# Coronin-1B (Coro1b), Mus musculus (entries 1 to 251 of 503)

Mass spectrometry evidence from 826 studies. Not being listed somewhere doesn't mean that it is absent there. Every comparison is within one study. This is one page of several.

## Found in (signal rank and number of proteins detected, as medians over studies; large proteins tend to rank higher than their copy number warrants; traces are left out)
* induced regulatory T cells	no. 82 of 3800 (1 study)
* splenic red pulp macrophages	no. 120 of 6400 (1 study)
* spinal cord macrophages	no. 180 of 8400 (1 study)
* alveolar macrophages	no. 170 of 4000 (1 study)
* 3T3-L1 adipocytes	no. 170 of 3000 (1 study)
* cultured microglia	no. 270 of 7000 (1 study)
* liver sinusoidal endothelial cells	no. 290 of 6500 (1 study)
* kidney glomerulus	no. 350 of 8800 (1 study)
* bone marrow inflammatory monocytes	no. 320 of 6700 (1 study)
* colonic mucus	no. 150 of 1500 (1 study)
* peritoneal macrophages	no. 330 of 6800 (1 study)
* small cell lung cancer cells	no. 310 of 5700 (1 study)
* mast cells	no. 340 of 6600 (1 study)
* preosteoclasts	no. 320 of 5600 (1 study)
* cecum	no. 280 of 4200 (1 study)
* midbrain	no. 330 of 5100 (1 study)
* blood basophils	no. 280 of 3700 (1 study)
* proximal colon	no. 370 of 5900 (1 study)
* mesangial cells	no. 290 of 3500 (1 study)
* blood myeloid cells	no. 390 of 6000 (1 study)
* thoracic aorta	no. 450 of 7900 (1 study)
* liver endothelial cells	no. 320 of 4100 (1 study)
* distal colon	no. 400 of 6000 (1 study)
* bone marrow monocytes	no. 340 of 4100 (1 study)
* activated CD4+ T cells	no. 370 of 4600 (2 studies, 220 to 510)
* microglia	no. 400 of 5600 (10 studies, middle half 240 to 520)
* KPK cells	no. 330 of 3700 (1 study)
* kidney medullary cells	no. 360 of 4200 (1 study)
* forearm bone	no. 440 of 6400 (1 study)
* peripheral nerve	no. 300 of 2900 (1 study)
* glomeruli	no. 550 of 9700 (1 study)
* spleen B cells	no. 450 of 5900 (2 studies, 260 to 640)
* spleen	no. 460 of 6100 (13 studies, middle half 340 to 590)
* intestine	no. 460 of 6000 (4 studies, 310 to 970)
* MEF cells	no. 430 of 5100 (1 study)
* naive CD8+ T cells	no. 440 of 4700 (2 studies, 370 to 500)
* bone marrow-derived dendritic cells	no. 350 of 2900 (2 studies, 320 to 370)
* visceral adipose tissue	no. 510 of 6300 (2 studies, 470 to 560)
* pelvis	no. 510 of 6100 (1 study)
* ileum	no. 390 of 3600 (2 studies, 340 to 440)
* MutuDC cells	no. 530 of 6400 (1 study)
* glomerular endothelial cells	no. 420 of 4000 (1 study)
* colon (Mus musculus with Citrobacter rodentium)	no. 460 of 4700 (1 study)
* sublingual gland	no. 420 of 3900 (1 study)
* podocytes	no. 510 of 5500 (2 studies, 470 to 540)
* peritoneal mast cells	no. 470 of 4700 (1 study)
* peritoneal exudate cells	no. 480 of 4700 (1 study)
* leukemia stem cells	no. 540 of 6100 (2 studies, 360 to 720)
* calvaria	no. 470 of 4600 (1 study)
* BV-2 cells	no. 540 of 6000 (5 studies, 460 to 2300)
* B cells	no. 540 of 6000 (3 studies, 480 to 1800)
* bone marrow-derived dendritic cells (Mus musculus with Murine coronavirus)	no. 360 of 2600 (1 study)
* muscle stem cells	no. 540 of 5900 (2 studies, 310 to 770)
* tenocytes	no. 560 of 6200 (1 study)
* mIMCD-3 cells	no. 500 of 5100 (2 studies, 490 to 520)
* epididymal white adipose tissue	no. 500 of 4800 (5 studies, 330 to 720)
* olfactory bulb	no. 440 of 3600 (3 studies, 180 to 1900)
* pancreatic cancer cells	no. 620 of 7100 (1 study)
* gonadal white adipocytes	no. 660 of 7600 (1 study)
* femur	no. 460 of 3700 (2 studies, 420 to 500)
* bone marrow neutrophils	no. 490 of 4000 (3 studies, 420 to 820)
* CD4+ T cells	no. 610 of 6100 (9 studies, middle half 460 to 710)
* frontal cortex	no. 580 of 5400 (2 studies, 480 to 670)
* reprogrammed hepatocytes	no. 480 of 3800 (1 study)
* natural killer cells	no. 530 of 4600 (2 studies, 500 to 560)
* subcutaneous adipose tissue	no. 640 of 6200 (2 studies, 580 to 700)
* round spermatids	no. 640 of 6100 (2 studies, 410 to 870)
* bronchoalveolar lavage fluid	no. 360 of 1900 (2 studies, 54 to 660)
* intestinal epithelial cells	no. 700 of 7300 (1 study)
* spleen T cells	no. 480 of 3300 (1 study)
* naive CD4+ T cells	no. 490 of 3500 (4 studies, 330 to 680)
* AML cells	no. 640 of 5600 (1 study)
* monocytic MDSCs	no. 370 of 1900 (1 study)
* colon	no. 500 of 3300 (12 studies, middle half 410 to 600)
* calvarial osteoblasts	no. 610 of 4800 (1 study)
* iKras PDAC cells	no. 620 of 5100 (1 study)
* lung neutrophils	no. 560 of 4000 (2 studies, 240 to 880)
* C2C12 cells	no. 700 of 6100 (2 studies, 440 to 950)
* lineage-negative bone marrow cells	no. 560 of 4000 (1 study)
* bone marrow-derived macrophages	no. 530 of 3600 (13 studies, middle half 450 to 720)
* thymus	no. 790 of 7800 (3 studies, 520 to 1000)
* bEnd.3 cells	no. 660 of 5300 (2 studies, 530 to 790)
* corpus callosum	no. 650 of 5100 (2 studies, 500 to 790)
* AML12 cells	no. 580 of 4100 (3 studies, 280 to 620)
* lymph node fibroblastic reticular cells	no. 480 of 2800 (1 study)
* skin fibroblasts	no. 680 of 5400 (1 study)
* pluripotent stem cells	no. 780 of 7000 (1 study)
* KP-1 cells	no. 580 of 3600 (1 study)
* Paneth cells (Mus musculus with Salmonella enterica)	no. 650 of 4600 (1 study)
* jejunum	no. 710 of 5400 (3 studies, 520 to 840)
* gastric epithelial cells	no. 640 of 4400 (1 study)
* submandibular gland	no. 600 of 3900 (1 study)
* NIH-3T3 cells	no. 680 of 4900 (7 studies, 450 to 960)
* glomerulus	no. 630 of 4200 (5 studies, 280 to 1300)
* bone marrow-derived macrophages (Mus musculus with Mycobacterium avium)	no. 460 of 2100 (1 study)
* small intestine epithelium	no. 640 of 4200 (2 studies, 480 to 800)
* cortical astrocytes	no. 620 of 3900 (2 studies, 560 to 680)
* osteoclasts	no. 590 of 3400 (1 study)
* pericytes	no. 720 of 5000 (1 study)
* fibroblasts	no. 810 of 6400 (2 studies, 760 to 870)
* stomach	no. 900 of 7700 (3 studies, 750 to 1900)
* lung	no. 730 of 5000 (21 studies, middle half 480 to 950)
* LM3 cells	no. 810 of 5800 (1 study)
* adipose tissue	no. 860 of 6500 (1 study)
* subcutaneous white adipose tissue	no. 840 of 6100 (3 studies, 640 to 1200)
* lung adenocarcinoma cells	no. 800 of 5500 (1 study)
* bone marrow	no. 720 of 4400 (4 studies, 570 to 1100)
* cortical thymic epithelial cells	no. 590 of 2900 (1 study)
* ileum (Mus musculus with Schistosoma mansoni)	no. 360 of 1100 (1 study)
* Paneth cells	no. 740 of 4600 (1 study)
* dendritic cells	no. 260 of 560 (1 study)
* cornea	no. 370 of 1100 (1 study)
* Hoxb8-derived neutrophils	no. 690 of 3900 (1 study)
* marginal zone B cells	no. 780 of 4900 (1 study)
* splenic marginal zone B cells	no. 780 of 4900 (1 study)
* bone marrow pro/pre-B cells	no. 730 of 4200 (1 study)
* Ba/F3 cells	no. 790 of 4900 (3 studies, 700 to 840)
* ovary	no. 940 of 6900 (2 studies, 880 to 1000)
* small intestine	no. 880 of 6000 (2 studies, 680 to 1100)
* striatum	no. 780 of 4700 (11 studies, middle half 620 to 1000)
* γδT17 cells	no. 890 of 6100 (1 study)
* granulosa cells	no. 650 of 3200 (1 study)
* liver-recruited macrophages	no. 790 of 4600 (1 study)
* nucleus pulposus	no. 770 of 4300 (1 study)
* sciatic nerve	no. 870 of 5500 (6 studies, 390 to 1700)
* paw skin	no. 980 of 6900 (2 studies, 910 to 1100)
* testis	no. 880 of 5500 (8 studies, middle half 820 to 990)
* primary neurons	no. 1100 of 9200 (1 study)
* Purkinje cells	no. 610 of 2600 (1 study)
* EpH4 cells	no. 510 of 1800 (1 study)
* macrophages	no. 890 of 5500 (2 studies, 300 to 1500)
* inhibitory forebrain neurons	no. 740 of 3800 (1 study)
* blood progenitor cells	no. 1100 of 8300 (1 study)
* IMG microglial cells	no. 1100 of 7700 (2 studies, 1000 to 1100)
* prefrontal cortex	no. 910 of 5600 (4 studies, 760 to 1300)
* thalamus	no. 880 of 5200 (2 studies, 780 to 970)
* Hoxb8-derived macrophages	no. 880 of 5100 (2 studies, 590 to 1200)
* embryonic fibroblasts	no. 870 of 5000 (25 studies, middle half 580 to 1100)
* aorta	no. 660 of 2800 (6 studies, 410 to 710)
* MC3T3 cells	no. 280 of 480 (1 study)
* CD8+ T cells	no. 1000 of 6500 (15 studies, middle half 780 to 1400)
* immortalized macrophages	no. 740 of 3400 (2 studies, 220 to 1300)
* cardiac outflow tract	no. 1000 of 6200 (1 study)
* cerebellum	no. 760 of 3600 (11 studies, middle half 730 to 920)
* posterior presomitic mesoderm	no. 1100 of 7400 (1 study)
* splenic CD4+ T cells	no. 530 of 1700 (1 study)
* lung tumor	no. 920 of 5000 (2 studies, 420 to 1400)
* CGR8 cells	no. 1000 of 6000 (1 study)
* TtT/GF cells	no. 580 of 2000 (1 study)
* colon epithelial cells	no. 900 of 4700 (5 studies, 660 to 1400)
* lymph node T cells	no. 1100 of 7000 (1 study)
* dentate gyrus	no. 820 of 3800 (2 studies, 630 to 1000)
* cytotoxic T cells	no. 1100 of 6600 (5 studies, 800 to 1100)
* cerebral cortex	no. 900 of 4500 (15 studies, middle half 850 to 1100)
* LLC cells	no. 990 of 5500 (1 study)
* brain endothelial cells	no. 810 of 3700 (6 studies, 450 to 1600)
* spinal cord stem cell cultures	no. 940 of 4900 (1 study)
* cortical GFP-negative cells	no. 840 of 3900 (2 studies)
* tear fluid	no. 490 of 1300 (2 studies, 380 to 600)
* forepaw	no. 800 of 3500 (1 study)
* T cells	no. 980 of 5100 (4 studies, 760 to 1200)
* cortical neurons (Mus musculus with West Nile virus)	no. 960 of 4800 (1 study)
* pancreatic epithelial cells	no. 1000 of 5400 (1 study)
* cochlea	no. 490 of 1300 (1 study)
* RAW264.7 cells	no. 990 of 5100 (4 studies, 340 to 2000)
* superior mesenteric artery	no. 690 of 2400 (1 study)
* intestinal organoids	no. 940 of 4600 (3 studies, 900 to 1400)
* cultured hippocampal neurons	no. 930 of 4400 (1 study)
* embryonic cerebral cortex	no. 1100 of 6200 (2 studies, 840 to 1400)
* colon absorptive progenitor cells	no. 570 of 1600 (1 study)
* synovial fluid	no. 630 of 2000 (1 study)
* cerebral microvessels	no. 680 of 2300 (1 study)
* hippocampus	no. 920 of 4200 (44 studies, middle half 700 to 1100)
* gonadal adipose tissue	no. 1100 of 6400 (1 study)
* neuroblastoma tumor	no. 1300 of 8200 (2 studies)
* somites	no. 1300 of 7500 (1 study)
* cancer-associated fibroblasts	no. 1100 of 5500 (1 study)
* anterior presomitic mesoderm	no. 1300 of 7500 (1 study)
* activated B cells	no. 1300 of 7800 (2 studies, 1200 to 1400)
* colon enterocytes	no. 560 of 1500 (1 study)
* primary myoblasts	no. 1000 of 5000 (2 studies, 900 to 1200)
* kidney	no. 1100 of 5200 (24 studies, middle half 880 to 1200)
* dorsal root ganglion	no. 1300 of 7900 (3 studies, 1300 to 2400)
* neocortex	no. 1100 of 5100 (1 study)
* hematopoietic progenitor cells	no. 1200 of 6600 (1 study)
* CT26 cells	no. 690 of 2100 (1 study)
* type II pneumocytes	no. 600 of 1600 (1 study)
* preMegE bone marrow progenitors	no. 980 of 4200 (1 study)
* forebrain	no. 1000 of 4700 (2 studies, 680 to 1400)
* GT1-7 cells	no. 920 of 3700 (1 study)
* cortico-hippocampal neurons	no. 940 of 3800 (1 study)
* pancreatic cancer organoids	no. 1100 of 5100 (1 study)
* brain	no. 1000 of 4400 (47 studies, middle half 700 to 1300)
* large intestine	no. 1300 of 7300 (1 study)
* tendon	no. 840 of 3000 (2 studies, 600 to 1100)
* dorsal root ganglion macrophages	no. 670 of 1900 (1 study)
* T-cell blasts	no. 1000 of 4100 (1 study)
* alveolar type 2 cells	no. 950 of 3700 (1 study)
* brown adipose tissue	no. 1000 of 4300 (11 studies, middle half 880 to 1200)
* neural retina	no. 1200 of 6200 (2 studies, 1100 to 1300)
* medial prefrontal cortex	no. 770 of 2400 (1 study)
* lens	no. 870 of 3100 (2 studies, 860 to 880)
* hepatoma cells	no. 1500 of 8600 (1 study)
* cortex	no. 1000 of 4200 (3 studies, 940 to 2700)
* ventral tegmental area	no. 900 of 3200 (1 study)
* neural progenitor cells	no. 1100 of 4600 (2 studies, 840 to 1300)
* colon crypt stem cells	no. 640 of 1600 (1 study)
* embryo	no. 1200 of 5400 (2 studies, 1100 to 1300)
* liver	no. 1100 of 4800 (88 studies, middle half 920 to 1300)
* preCFU-E bone marrow progenitors	no. 1100 of 4400 (1 study)
* kidney tubules	no. 1300 of 6100 (2 studies, 1200 to 1300)
* oocytes	no. 870 of 2800 (6 studies, 460 to 1000)
* late 2-cell embryo	no. 1200 of 5200 (2 studies, 1000 to 1300)
* middle cerebral artery	no. 540 of 1100 (1 study)
* pre-B cells	no. 900 of 3000 (2 studies, 490 to 1300)
* skin	no. 840 of 2600 (4 studies, 700 to 1200)
* aortic arch	no. 730 of 1900 (2 studies, 700 to 750)
* immortalized bone marrow-derived macrophages	no. 1100 of 4400 (5 studies, 260 to 1400)
* Hoxb8-FL cells	no. 850 of 2600 (1 study)
* Y1 cells	no. 970 of 3400 (1 study)
* cortical neurons	no. 1200 of 4900 (9 studies, middle half 900 to 1200)
* mammary tumor cells	no. 880 of 2800 (2 studies, 640 to 1100)
* LSK hematopoietic stem and progenitor cells	no. 660 of 1500 (1 study)
* intestinal crypts	no. 1000 of 3800 (2 studies, 380 to 1700)
* right atrium	no. 1200 of 5500 (2 studies, 1200 to 1300)
* E0771 cells	no. 1300 of 6000 (1 study)
* J774A.1 cells	no. 1300 of 5900 (1 study)
* colon secretory progenitor cells	no. 580 of 1100 (1 study)
* late 1-cell embryo	no. 1200 of 5200 (2 studies, 970 to 1500)
* hepatocellular carcinoma tumor	no. 570 of 1100 (1 study)
* retina	no. 1100 of 3800 (14 studies, middle half 940 to 1300)
* pulmonary artery smooth muscle cells	no. 820 of 2200 (1 study)
* embryo head	no. 1500 of 7400 (1 study)
* Pfa1 cells	no. 1100 of 4100 (1 study)
* back skin	no. 1100 of 3600 (1 study)
* pancreatic islets	no. 1300 of 5700 (6 studies, 580 to 1600)
* spinal cord	no. 1000 of 3300 (5 studies, 570 to 1400)
* RIL-175 cells	no. 770 of 1900 (1 study)
* MII oocytes	no. 1300 of 5200 (3 studies, 1200 to 1400)
* head	no. 1400 of 5800 (1 study)
* colon epithelium (Mus musculus with Citrobacter rodentium)	no. 1400 of 6300 (1 study)
* cerebrospinal fluid	no. 950 of 2800 (1 study)
* pancreas	no. 1500 of 7000 (3 studies, 410 to 1800)
* blastocyst	no. 1200 of 4300 (4 studies, 340 to 1500)
* spermatocytes	no. 1500 of 7000 (1 study)
* forebrain excitatory neurons	no. 1200 of 4700 (1 study)
* kidney (Mus musculus with Mouse kidney parvovirus)	no. 820 of 2100 (1 study)
* morula	no. 1200 of 4300 (2 studies)
* motor cortex	no. 820 of 2100 (1 study)
* MH22a cells	no. 1400 of 6300 (1 study)
* activated splenocytes	no. 1300 of 5000 (1 study)